Homo sapiens ACSF2, Medium-chain acyl-CoA ligase ACSF2, mitochondrial (entries 1 to 269 of 808)

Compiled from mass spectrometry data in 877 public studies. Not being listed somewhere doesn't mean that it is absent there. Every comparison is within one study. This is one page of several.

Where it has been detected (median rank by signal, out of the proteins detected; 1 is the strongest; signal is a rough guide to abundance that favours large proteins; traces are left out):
• kidney cortex; rank 90 of 4600 (2 studies, 66 to 110)
• kidney tubulointerstitium; rank 110 of 6800 (1 study)
• kidney tubules; rank 160 of 5000 (1 study)
• MFM223 and MDA-MB-231 cells; rank 270 of 6900 (1 study)
• cultured adipocytes; rank 280 of 6000 (1 study)
• brown adipocytes; rank 210 of 3100 (1 study)
• kidney; rank 250 of 2700 (10 studies, middle half 190 to 380)
• right atrium; rank 350 of 5200 (2 studies, 340 to 360)
• tubulointerstitium; rank 180 of 1300 (1 study)
• left atrium; rank 400 of 5300 (1 study)
• adrenal medulla; rank 280 of 2400 (1 study)
• mammary xenograft tumor (Homo sapiens with Mus musculus); rank 540 of 8100 (1 study)
• adrenal gland; rank 560 of 6300 (3 studies, 540 to 770)
• C3A cells; rank 450 of 3400 (1 study)
• jejunal enterocytes; rank 640 of 6200 (1 study)
• induced hepatocytes; rank 640 of 5900 (1 study)
• 451Lu cells; rank 530 of 4000 (1 study)
• proximal tubular epithelial cells; rank 700 of 6400 (1 study)
• BT-474 cells; rank 680 of 5800 (4 studies, 91 to 1300)
• adipocytes; rank 550 of 3700 (2 studies, 150 to 950)
• left atrial appendage; rank 420 of 2200 (1 study)
• RT-112 cells; rank 480 of 2600 (1 study)
• right atrial appendage; rank 640 of 3900 (1 study)
• HepAD38 cells; rank 670 of 4400 (1 study)
• Caco-2 cells; rank 710 of 4900 (6 studies, 230 to 1500)
• Panc 10.05 cells; rank 760 of 5500 (1 study)
• NCI-H292 cells; rank 490 of 2000 (1 study)
• nasal epithelium ALI culture; rank 710 of 4300 (1 study)
• colon goblet cells; rank 920 of 6800 (1 study)
• colorectal cancer organoids; rank 890 of 6200 (3 studies, 370 to 2200)
• retinal pigment epithelium; rank 960 of 7100 (1 study)
• nasal epithelium ALI culture (Homo sapiens with Severe acute respiratory syndrome coronavirus 2); rank 740 of 4300 (1 study)
• Caco-2 cells (Homo sapiens with Severe acute respiratory syndrome coronavirus 2); rank 840 of 5100 (4 studies, 670 to 1600)
• liver spheroids; rank 720 of 3700 (2 studies, 660 to 780)
• stem cell-derived cardiomyocyte aggregates; rank 750 of 4000 (1 study)
• skin-derived mast cells; rank 760 of 4100 (1 study)
• HepG2 cells; rank 940 of 5800 (21 studies, middle half 670 to 1600)
• SU.86.86 cells; rank 1100 of 7900 (1 study)
• astrocytes (Homo sapiens with Human immunodeficiency virus 1 with Severe acute respiratory syndrome coronavirus 2); rank 940 of 5600 (1 study)
• iris; rank 670 of 2800 (1 study)
• low-grade serous ovarian carcinoma cell lines; rank 950 of 5500 (1 study)
• BT-20 cells; rank 1000 of 6000 (2 studies, 660 to 1400)
• valve interstitial cells; rank 1200 of 7600 (1 study)
• PL45 cells; rank 680 of 2500 (1 study)
• Huh7 cells (Homo sapiens with MERS coronavirus); rank 1100 of 6900 (1 study)
• hepatocytes; rank 830 of 3500 (7 studies, 630 to 1100)
• iPSC-derived cardiomyocytes; rank 1100 of 6000 (7 studies, 710 to 4500)
• synovial membrane; rank 1200 of 7000 (1 study)
• astrocytes (Homo sapiens with Severe acute respiratory syndrome coronavirus 2); rank 1000 of 5600 (1 study)
• Huh7 cells (Homo sapiens with SARS coronavirus); rank 1100 of 6500 (1 study)
• LS180 cells; rank 1500 of 11000 (1 study)
• soleus muscle; rank 980 of 4700 (2 studies, 930 to 1000)
• urothelial tumor cells; rank 890 of 3700 (1 study)
• CD34+ hematopoietic stem/progenitor cells; rank 1200 of 7000 (1 study)
• liver; rank 1000 of 4700 (19 studies, middle half 740 to 1300)
• thoracic aorta; rank 1200 of 6800 (1 study)
• HBLAK cells; rank 740 of 2400 (1 study)
• colon mucosa; rank 930 of 3700 (4 studies, 750 to 1200)
• jejunal mucosa; rank 1200 of 6400 (1 study)
• pancreatic cancer cells; rank 1300 of 6300 (3 studies, 960 to 4300)
• pancreatic stellate cells; rank 1000 of 4200 (1 study)
• visceral adipose tissue; rank 770 of 2300 (3 studies, 720 to 1200)
• primary hepatocytes; rank 1100 of 4900 (3 studies, 1100 to 1400)
• pancreatic duct-like organoids; rank 1200 of 5200 (2 studies, 870 to 1500)
• mammary epithelial and breast cancer cell lines; rank 1100 of 4300 (1 study)
• urothelial tumoroids; rank 1000 of 3800 (1 study)
• urinary bladder; rank 1100 of 4600 (1 study)
• RMG-1 cells; rank 830 of 2500 (1 study)
• hepatocyte spheroids; rank 930 of 3200 (3 studies, 710 to 1100)
• GP2d cells; rank 1300 of 6200 (1 study)
• thyroid gland; rank 1100 of 4100 (2 studies, 840 to 1300)
• thyroid; rank 750 of 1900 (3 studies, 410 to 1100)
• low-grade serous ovarian cancer cells; rank 990 of 3400 (1 study)
• LGG275 astrocytoma cells; rank 1300 of 5300 (1 study)
• N/TERT-1 keratinocytes; rank 1400 of 6900 (1 study)
• cardiac organoids; rank 1300 of 5200 (2 studies, 980 to 1600)
• skin tumor; rank 1400 of 6500 (1 study)
• Calu-3 cells (Homo sapiens with Severe acute respiratory syndrome coronavirus 2); rank 1500 of 7400 (4 studies, 1200 to 2200)
• granulosa cells; rank 1100 of 4000 (4 studies, 840 to 2500)
• microglia; rank 1500 of 7200 (1 study)
• MCF10A cells; rank 1400 of 6300 (7 studies, 880 to 4500)
• left ventricle; rank 1300 of 5000 (5 studies, 620 to 2300)
• differentiated neurons; rank 1000 of 3200 (1 study)
• monocyte-derived dendritic cells; rank 840 of 2100 (1 study)
• glomerulus; rank 980 of 2900 (2 studies, 960 to 1000)
• choroid plexus organoids; rank 1400 of 6300 (1 study)
• Calu-3 cells; rank 1600 of 7400 (2 studies, 1000 to 2200)
• iPSC-derived microglia; rank 1300 of 4800 (4 studies, 1100 to 2400)
• podocytes; rank 970 of 2700 (2 studies, 870 to 1100)
• NALM-6 cells; rank 1700 of 8100 (1 study)
• right ventricle myocardium; rank 960 of 2600 (1 study)
• pancreatic cancer cell lines; rank 1100 of 3500 (1 study)
• iPSC-derived macrophages; rank 1300 of 4500 (4 studies, 760 to 2900)
• iPSC-derived neuronal cells; rank 1700 of 7600 (1 study)
• QH cells; rank 1100 of 3500 (1 study)
• ME-1 cells; rank 1500 of 5800 (1 study)
• HK-2 cells (Homo sapiens with Severe acute respiratory syndrome coronavirus 2); rank 1300 of 4300 (1 study)
• VL-17A cells; rank 1500 of 6100 (1 study)
• ileum; rank 1200 of 3500 (1 study)
• cardiac microtissue; rank 1100 of 3300 (1 study)
• H292 cells; rank 800 of 1700 (1 study)
• HLE-B3 cells; rank 1300 of 4600 (1 study)
• WaGa cells (Homo sapiens with Merkel cell polyomavirus); rank 1300 of 4200 (1 study)
• MKL-1 cells (Homo sapiens with Merkel cell polyomavirus); rank 1200 of 3900 (1 study)
• meninges; rank 1100 of 3100 (1 study)
• honeycomb cyst airway; rank 1200 of 3500 (1 study)
• MDA-MB-415 cells; rank 1300 of 4000 (1 study)
• placenta barrier model; rank 1700 of 7000 (1 study)
• urothelial cells; rank 1700 of 7500 (1 study)
• endometrium; rank 1200 of 4000 (1 study)
• bone marrow stromal stem cells; rank 1200 of 3700 (1 study)
• MIA PaCa-2 cells; rank 1600 of 6100 (8 studies, middle half 1400 to 2700)
• AML blasts; rank 1500 of 5800 (2 studies, 1300 to 1700)
• meningioma; rank 660 of 1100 (1 study)
• peripheral blood leukocytes; rank 1300 of 4100 (1 study)
• intestinal epithelial cell monolayers; rank 1500 of 5500 (1 study)
• MDA-MB-468 cells; rank 1500 of 5600 (5 studies, 1300 to 1700)
• MEG-01 cells; rank 1800 of 7300 (2 studies, 1100 to 2500)
• KMS-34 cells; rank 1400 of 4700 (1 study)
• ascending colon; rank 990 of 2300 (1 study)
• PeTa cells; rank 1300 of 3700 (1 study)
• CFPAC-1 cells; rank 970 of 2200 (2 studies, 760 to 1200)
• heart left ventricle; rank 1500 of 5500 (3 studies, 970 to 1900)
• pericytes; rank 1700 of 6500 (1 study)
• mobilized peripheral blood CD34+ cells; rank 1900 of 8300 (1 study)
• LX-2 cells; rank 1800 of 7300 (2 studies, 1700 to 1900)
• urothelial cells (Homo sapiens with BK polyomavirus); rank 1800 of 7500 (1 study)
• A549 cells (Homo sapiens with Influenza A virus); rank 2000 of 8800 (2 studies, 1900 to 2100)
• placental villi (Homo sapiens with Zika virus); rank 1200 of 3200 (1 study)
• PC-3 cells; rank 1700 of 6400 (9 studies, middle half 1300 to 1800)
• SK-BR-3 cells; rank 1600 of 5600 (1 study)
• Capan-2 cells; rank 1000 of 2400 (3 studies, 790 to 1400)
• cultured breast cell line; rank 1800 of 6900 (1 study)
• ovarian carcinoma; rank 1400 of 4400 (1 study)
• HCA2 fibroblasts; rank 950 of 2000 (1 study)
• HK-2 cells; rank 1500 of 4600 (2 studies, 1100 to 1800)
• chronic lymphocytic leukemia cells; rank 1300 of 3800 (3 studies, 970 to 1800)
• mature monocyte-derived dendritic cells; rank 1300 of 3800 (1 study)
• tumor; rank 1700 of 6200 (1 study)
• TEX cells; rank 1800 of 6800 (1 study)
• kidney tubular epithelial cells; rank 2100 of 9200 (1 study)
• type 1 skeletal muscle fibers; rank 940 of 1900 (1 study)
• ileal surface epithelium; rank 710 of 1100 (1 study)
• alveolar type 2 epithelial cells; rank 1100 of 2600 (1 study)
• MDA-MB-435 cells; rank 990 of 2000 (1 study)
• placenta; rank 1000 of 2100 (2 studies, 860 to 1100)
• craniopharyngioma; rank 1300 of 3600 (1 study)
• gastric cancer cell lines; rank 1900 of 7500 (1 study)
• lentoid bodies; rank 2100 of 8700 (1 study)
• breast tumor; rank 1400 of 3900 (4 studies, 860 to 2000)
• cervical squamous cell carcinoma cells; rank 1800 of 6300 (1 study)
• H441 cells; rank 2000 of 7600 (3 studies, 1300 to 2800)
• SK-MEL-28 cells; rank 1900 of 7000 (2 studies, 1700 to 2100)
• THP-1 cells; rank 1800 of 6100 (8 studies, middle half 1300 to 2500)
• fibroblasts (Homo sapiens with human cytomegalovirus); rank 1800 of 6600 (1 study)
• interventricular septum; rank 1700 of 5400 (1 study)
• iPSC-derived cardiac cells; rank 1900 of 6800 (1 study)
• enteroids; rank 1800 of 6300 (1 study)
• 3D intestinal model (Homo sapiens with Entamoeba histolytica); rank 810 of 1200 (1 study)
• monocyte-derived mature dendritic cells; rank 1400 of 3900 (1 study)
• luminal progenitor cells; rank 1800 of 5800 (1 study)
• iPSC-derived neural cells; rank 2100 of 8300 (1 study)
• Huh-7 Lunet cells; rank 1200 of 2700 (1 study)
• occipital artery; rank 1500 of 4200 (1 study)
• monocyte-derived mature dendritic cells (Homo sapiens with Human alphaherpesvirus 1); rank 1500 of 3900 (1 study)
• HCC1937 cells; rank 1500 of 4100 (1 study)
• mature monocyte-derived dendritic cells (Homo sapiens with human herpesvirus 2); rank 1400 of 3800 (1 study)
• placental villi; rank 1300 of 3200 (1 study)
• Huh7 cells; rank 2000 of 7400 (9 studies, middle half 1800 to 3200)
• ovarian tumor; rank 2000 of 7300 (3 studies, 1700 to 2600)
• colon; rank 1600 of 4300 (7 studies, 1100 to 2700)
• ARPE-19 cells; rank 2200 of 8300 (1 study)
• U1 cells (Homo sapiens with Human immunodeficiency virus 1); rank 1900 of 6400 (1 study)
• NCI-H1568 cells; rank 2000 of 7200 (1 study)
• pluripotent stem cell-derived neurons; rank 1500 of 4100 (1 study)
• AC16 cells (Homo sapiens with Severe acute respiratory syndrome coronavirus 2); rank 1600 of 4400 (1 study)
• lung airway cells; rank 940 of 1500 (1 study)
• monocyte-derived mature dendritic cells (Homo sapiens with Human alphaherpesvirus 2); rank 1500 of 3900 (1 study)
• intestinal organoid monolayers (Homo sapiens with microbial community); rank 1900 of 6300 (1 study)
• skeletal muscle; rank 1100 of 2200 (13 studies, middle half 920 to 1800)
• OECM-1 cells; rank 2000 of 6700 (1 study)
• HFFF-TERT fibroblasts (Homo sapiens with human cytomegalovirus); rank 1900 of 5800 (1 study)
• EGI-1 cells; rank 1900 of 5800 (1 study)
• type 2 skeletal muscle fibers; rank 1100 of 1900 (1 study)
• mature monocyte-derived dendritic cells (Homo sapiens with human herpesvirus 1); rank 1500 of 3800 (1 study)
• HepaRG cells; rank 1200 of 2200 (2 studies, 1100 to 1300)
• pancreas; rank 2000 of 6300 (2 studies)
• renal proximal tubular epithelial cells; rank 2200 of 7500 (1 study)
• Kasumi-1 cells; rank 1700 of 4500 (3 studies, 760 to 1700)
• myospheres; rank 1300 of 2500 (1 study)
• A549-ACE2 cells; rank 2000 of 6300 (1 study)
• 92-1 cells; rank 1400 of 2900 (1 study)
• CD34+ bone marrow cells; rank 1600 of 4100 (1 study)
• bronchial epithelial cells; rank 1700 of 4600 (2 studies, 1600 to 1800)
• OE19 cells; rank 1500 of 3200 (1 study)
• iPSC-derived retinal pigment epithelium; rank 2200 of 7600 (1 study)
• pericytes (Homo sapiens with Human immunodeficiency virus 1 with Severe acute respiratory syndrome coronavirus 2); rank 2100 of 6500 (1 study)
• terminal ileum; rank 1000 of 1500 (1 study)
• HEK293 Flp-In cells; rank 2400 of 8400 (1 study)
• PEO1 cells; rank 2000 of 6300 (1 study)
• AMO-1 cells; rank 1900 of 5300 (1 study)
• metastatic pancreatic ductal adenocarcinoma tumor; rank 2200 of 7000 (1 study)
• MRC-5 cells; rank 2000 of 5900 (1 study)
• pericytes (Homo sapiens with Severe acute respiratory syndrome coronavirus 2); rank 2100 of 6500 (1 study)
• bone marrow plasma cells; rank 1800 of 4900 (2 studies, 1800 to 1900)
• trophoblast stem cells; rank 1900 of 5200 (2 studies, 1300 to 2400)
• renal proximal tubular epithelial cells (Homo sapiens with BK polyomavirus); rank 2300 of 7500 (1 study)
• skeletal muscle fibers; rank 1300 of 2400 (4 studies, 860 to 2000)
• muscle-tendon tissue; rank 1400 of 3000 (1 study)
• testis; rank 2000 of 5700 (1 study)
• HFFF-TERT fibroblasts (Homo sapiens with Human betaherpesvirus 5); rank 2300 of 7800 (1 study)
• A549-ACE2 cells (Homo sapiens with Severe acute respiratory syndrome coronavirus 2); rank 2100 of 6300 (1 study)
• mesangial cells; rank 2200 of 6800 (1 study)
• bronchial epithelial cells (Homo sapiens with Severe acute respiratory syndrome-related coronavirus); rank 1900 of 5400 (1 study)
• astrocytes; rank 1700 of 4000 (3 studies, 1100 to 2300)
• SK-N-SH cells (Homo sapiens with Severe acute respiratory syndrome coronavirus 2); rank 1800 of 4600 (1 study)
• naive pluripotent stem cells; rank 1700 of 4300 (1 study)
• KGN cells; rank 1600 of 3800 (2 studies, 1400 to 1900)
• peripheral blood AML blasts; rank 2000 of 5500 (1 study)
• A431 cells; rank 2400 of 8000 (2 studies, 1800 to 2900)
• iPSC-derived neurons; rank 2200 of 6600 (3 studies, 1500 to 4500)
• peripheral blood leukemia cells; rank 2000 of 5600 (3 studies, 1900 to 2100)
• iPSC-derived podocytes; rank 1600 of 3400 (1 study)
• OE33 cells; rank 1600 of 3700 (1 study)
• pleura; rank 2000 of 5500 (1 study)
• ML-2 cells; rank 2000 of 5800 (1 study)
• MDA-MB-231 cells; rank 2200 of 6400 (15 studies, middle half 1900 to 3200)
• breast; rank 2100 of 5900 (3 studies, 950 to 3400)
• RERF-LC-KJ cells; rank 1500 of 3300 (1 study)
• bronchial epithelial cells (Homo sapiens with Severe acute respiratory syndrome coronavirus 2); rank 2000 of 5400 (1 study)
• iPSC-derived myoblasts; rank 2100 of 5700 (1 study)
• colorectal tumor; rank 2300 of 7000 (2 studies, 1900 to 2700)
• acute myeloid leukemia cells; rank 1800 of 4300 (1 study)
• A549 cells (Homo sapiens with Severe acute respiratory syndrome coronavirus 2); rank 2100 of 6000 (2 studies, 1800 to 2400)
• MCF7 and T47D cells; rank 2400 of 7400 (1 study)
• cancer cell lines; rank 2300 of 6900 (2 studies, 2200 to 2400)
• KURAMOCHI cells; rank 2000 of 5100 (1 study)
• OVCAR-3 cells; rank 2600 of 8700 (2 studies, 2100 to 3100)
• epithelium overlying fibroblastic foci; rank 1400 of 2500 (1 study)
• patient-derived glioblastoma cells; rank 1800 of 4100 (1 study)
• limbal epithelial stem cells; rank 1800 of 4100 (1 study)
• leukemic stem/progenitor cells; rank 2500 of 7800 (1 study)
• skeletal muscle myotubes; rank 1600 of 3400 (2 studies, 1100 to 2200)
• skin; rank 1900 of 4500 (4 studies, 770 to 2500)
• pancreatic stroma; rank 2100 of 5300 (1 study)
• myocardium; rank 1500 of 2800 (1 study)
• high-grade glioma; rank 1900 of 4600 (1 study)
• T47D cells; rank 2100 of 5600 (5 studies, 1400 to 4000)
• transplanted colon organoids; rank 2000 of 4700 (1 study)
• cerebral organoids; rank 2300 of 6500 (6 studies, 980 to 4300)
• left ventricle myocardium; rank 1500 of 2700 (2 studies, 1100 to 1900)
• bronchoalveolar lavage fluid; rank 1900 of 4600 (1 study)
• U937 cells; rank 2100 of 5400 (6 studies, 1400 to 3400)
• HEL92.1.7 cells; rank 2200 of 5800 (1 study)
• synovial fibroblasts; rank 2200 of 6000 (1 study)
• MCF-7 cells; rank 2300 of 6400 (21 studies, middle half 1900 to 2800)
• prefrontal cortex; rank 2700 of 8500 (1 study)
• HPAF-II cells; rank 1500 of 2700 (3 studies, 1300 to 1500)
• colon organoids; rank 1700 of 3300 (3 studies, 1500 to 2800)
• HPAC cells; rank 1900 of 4300 (2 studies, 1600 to 2200)
• heart; rank 1900 of 4200 (3 studies, 300 to 2300)
• A-498 cells; rank 2500 of 7400 (1 study)
• HSB-2 cells; rank 1700 of 3300 (1 study)
• midbrain organoids; rank 2300 of 6300 (1 study)
• monocyte-derived macrophages; rank 2100 of 5000 (8 studies, middle half 1700 to 2400)
• HT-29 cells; rank 2400 of 6800 (5 studies, 1500 to 3600)
• AC16 cells; rank 2400 of 6500 (2 studies, 2200 to 2500)
• SCC13 cells; rank 2000 of 4400 (1 study)
• MRC-5 cells (Homo sapiens with Simian adenovirus Y25 with Severe acute respiratory syndrome coronavirus 2); rank 2300 of 5900 (1 study)